# PRR5-ARHGAP8 – PRR5-ARHGAP8 readthrough, Homo sapiens [B1AHC4]

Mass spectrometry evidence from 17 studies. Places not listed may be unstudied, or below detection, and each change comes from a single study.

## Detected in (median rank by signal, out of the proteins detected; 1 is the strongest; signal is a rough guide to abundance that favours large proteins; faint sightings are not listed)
  intestinal epithelial cell monolayers: #2100 of 5500 (1 study)
  enteroids: #2500 of 6300 (1 study)
  hESC-derived organoids: #2700 of 7200 (1 study)
  embryonic stem cells: #3800 of 8900 (1 study)
  urothelial cells (Homo sapiens with BK polyomavirus): #3700 of 7500 (1 study)
  NCI-H1568 cells: #3700 of 7200 (1 study)
  urothelial cells: #3800 of 7500 (1 study)
  foreskin fibroblasts: #4600 of 8800 (1 study)
  MDA-MB-468 cells: #4200 of 6700 (1 study)
  induced pluripotent stem cells: #4800 of 8700 (2 studies, 4400 to 5300)
  HCT116 cells: #4200 of 6100 (1 study)
  HEK293T cells: #4900 of 8300 (2 studies, 4600 to 5300)
  embryoid bodies: #5500 of 9500 (1 study)
  renal proximal tubular epithelial cells (Homo sapiens with BK polyomavirus): #4900 of 7500 (1 study)
  renal proximal tubular epithelial cells: #4900 of 7500 (1 study)
  HEK293 cells: #5200 of 7700 (1 study)
  iPSC-derived cardiomyocytes: #5700 of 8600 (2 studies, 3800 to 7700)

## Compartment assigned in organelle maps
  nucleus: NCI-H727 cells

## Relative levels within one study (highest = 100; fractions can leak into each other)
  embryoid bodies 100, embryonic stem cells 74, foreskin fibroblasts 55

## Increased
  embryoid body differentiation vs undifferentiated stem cells [embryoid bodies differentiated from human HS980 embryonic stem cells vs human HS980 embryonic stem cells]: 1.3-fold (n=3)

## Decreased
  auxin-induced UPF1 depletion (24 h) vs DMSO [human HCT116 cells with auxin-inducible degron-tagged UPF1]: 1.8-fold (n=4)
  day 1 vs day 0 of neuronal differentiation [H9 human embryonic stem cells differentiating into induced neurons by NGN2 induction]: 1.6-fold (n=2)
  day 2 vs day 0 of neuronal differentiation [H9 human embryonic stem cells differentiating into induced neurons by NGN2 induction]: 3.8-fold (n=2)
  day 4 vs day 0 of neuronal differentiation [H9 human embryonic stem cells differentiating into induced neurons by NGN2 induction]: 11-fold (n=2)
  day 6 vs day 0 of neuronal differentiation [H9 human embryonic stem cells differentiating into induced neurons by NGN2 induction]: 22-fold (n=2); this study has 3 more such comparisons
  day 60 vs day 5 of maturation, wild type [human iPSC-derived cardiomyocytes]: 12-fold (n=3)
  day 60 vs day 5 of maturation, cTnC D65A mutant [human iPSC-derived cardiomyocytes]: 3.1-fold (n=3)
  day 7 of differentiation vs day 0 iPSCs [human Ff-I01 iPSCs differentiated into hepatocyte-like cells in 2D culture]: 1.6-fold (n=3)
  day 13 of differentiation vs day 0 iPSCs [human Ff-I01 iPSCs differentiated into hepatocyte-like cells in 2D culture]: 1.7-fold (n=3)
  day 17 of differentiation vs day 0 iPSCs [human Ff-I01 iPSCs differentiated into hepatocyte-like cells in 2D culture]: 2.3-fold (n=2)
  day 21 of differentiation vs day 0 iPSCs [human Ff-I01 iPSCs differentiated into hepatocyte-like cells in 2D culture]: 1.8-fold (n=3)

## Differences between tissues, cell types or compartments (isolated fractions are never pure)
  foreskin fibroblasts vs HS980 embryonic stem cells [Homo sapiens]: 1.3-fold lower (n=3)

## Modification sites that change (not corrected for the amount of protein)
  S555 phosphorylation (B1AHC3): 4 days vs 0 min of differentiation [human pluripotent stem cells differentiating into cerebral organoids]: 1.7-fold lower (n=4)
  S555 phosphorylation (B1AHC3): 8 days vs 0 min of differentiation [human pluripotent stem cells differentiating into cerebral organoids]: 1.6-fold lower (n=4)